TG 20:2_38:2

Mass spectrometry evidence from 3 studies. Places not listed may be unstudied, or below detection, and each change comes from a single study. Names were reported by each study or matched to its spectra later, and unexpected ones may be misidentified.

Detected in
• T3M4 cells (Homo sapiens) | 1 study
• liver (Mus musculus) | 1 study
• liver tumor (Mus musculus) | 1 study

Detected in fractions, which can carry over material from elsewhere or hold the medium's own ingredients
• SH-SY5Y cells, endolysosomes (Homo sapiens) | 1 study

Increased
• high fat diet vs control diet, both PBS injected, in liver of adult male C57BL/6N mice: 7.2x (n=4)